**Saccharomyces cerevisiae SMC3, Structural maintenance of chromosomes protein 3 [P47037]**

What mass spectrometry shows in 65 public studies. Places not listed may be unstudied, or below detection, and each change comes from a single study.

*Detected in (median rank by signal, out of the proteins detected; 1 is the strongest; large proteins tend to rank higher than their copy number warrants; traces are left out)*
* meiotic cells	no. 420 of 2600 (1 study)
* colonies	no. 1100 of 2500 (1 study)
* cultured cells	no. 1300 of 3500 (52 studies, middle half 1100 to 1600)

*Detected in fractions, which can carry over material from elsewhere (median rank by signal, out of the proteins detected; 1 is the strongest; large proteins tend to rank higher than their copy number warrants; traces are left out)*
* cultured cells, chromatin	no. 150 of 4300 (2 studies, 22 to 280)
* cultured cells, 24,000 g pellet	no. 260 of 3400 (1 study)
* cultured cells, 78,000 g pellet	no. 250 of 2800 (1 study)
* cultured cells, 12,000 g pellet	no. 290 of 3600 (1 study)
* cultured cells, crude membranes	no. 300 of 3500 (1 study)
* cultured cells, nucleus	no. 320 of 3400 (1 study)
* cultured cells, 6,000 g pellet	no. 360 of 4000 (1 study)
* cultured cells, 3,000 g pellet	no. 510 of 3900 (1 study)
* cultured cells, 1,000 g pellet	no. 520 of 3900 (1 study)
* cultured cells, cytosol	no. 440 of 2600 (1 study)
* cultured cells, carbonate-washed membranes	no. 600 of 2900 (1 study)
* cultured cells, mitochondria	no. 610 of 2900 (2 studies, 340 to 870)

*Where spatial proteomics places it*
* nucleus	yeast cells

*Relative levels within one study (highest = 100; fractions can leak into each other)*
* fractions of cultured cells: crude membranes 100, whole 69, carbonate-washed membranes 61, ER membranes, Rtn1 immunoisolation 57

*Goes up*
* 42 °C for 30 min then recovery at 25 °C vs 25 °C [soluble fraction of Saccharomyces cerevisiae cultures]: 2.2-fold (n=3)
* nitrogen limitation (C/N 30) vs carbon limitation [Saccharomyces cerevisiae chemostat cultures at dilution rate 0.2 per hour]: 1.4-fold (n=2)
* nitrogen limitation (C/N 50) vs carbon limitation [Saccharomyces cerevisiae chemostat cultures at dilution rate 0.2 per hour]: 1.7-fold (n=2)
* 5 h vs 0 h in sporulation medium [diploid SK1 budding yeast cells]: 1.6-fold (n=3)
* ethanol vs glucose as carbon source, wild type [Saccharomyces cerevisiae cells]: 1.6-fold (n=4)

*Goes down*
* heat stress 37 °C for 30 min vs 25 °C, both with bortezomib [Saccharomyces cerevisiae cells in culture, treated with bortezomib]: 2.7-fold (n=3)
* 37 °C vs 23 °C in wild type [mitochondria isolated from Saccharomyces cerevisiae YPH499 cells]: 1.5-fold (n=4)

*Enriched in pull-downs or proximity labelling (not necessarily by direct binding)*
* eGFP-Atg8 pull-down vs untagged control [anti-GFP pull-downs from rapamycin-treated Saccharomyces cerevisiae cells]: 3.3-fold (n=4)
* GFP-Psf2 pull-down vs untagged control, hydroxyurea-arrested S phase [anti-GFP pull-downs from Saccharomyces cerevisiae cells]: 2.2-fold (n=3)
* Taf2-Flag pull-down vs untagged strain [anti-FLAG pull-downs from Saccharomyces cerevisiae cells]: 2.8-fold (n=3)
* Mcm4-GFP pull-down vs untagged control, both untreated [GFP-trap pull-downs from Saccharomyces cerevisiae W303 cells]: 6.8-fold (n=4)
* Mcm4-GFP pull-down vs untagged control, both with MMS [GFP-trap pull-downs from Saccharomyces cerevisiae W303 cells]: 4.4-fold (n=3)
* Sgo1-FLAG pull-down vs untagged control [anti-FLAG pull-downs of Sgo1-6His-3FLAG from benomyl-arrested Saccharomyces cerevisiae cells vs anti-FLAG pull-downs of untagged Sgo1 from benomyl-arrested Saccharomyces cerevisiae cells]: 3.9-fold (n=5)